Drosophila melanogaster U4/U6.U5 small nuclear ribonucleoprotein 27 kDa protein (ytr)

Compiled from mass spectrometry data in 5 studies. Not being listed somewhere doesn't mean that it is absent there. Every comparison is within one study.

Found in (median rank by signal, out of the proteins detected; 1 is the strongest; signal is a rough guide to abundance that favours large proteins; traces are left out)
- larva  #2700 of 5100 (2 studies, 2500 to 2900)
- prepupa  #3100 of 6900 (1 study)

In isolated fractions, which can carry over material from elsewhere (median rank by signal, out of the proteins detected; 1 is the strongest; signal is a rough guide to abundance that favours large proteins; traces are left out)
- embryo, nucleus  #550 of 3600 (1 study)

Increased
- Drosophila S2R+ cells | Virilizer knockdown vs lacZ control knockdown | 1.6-fold (n=4)

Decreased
- dissected guts of adult male Drosophila melanogaster | P. entomophila infection (6 h) vs uninfected | 1.6-fold (n=5)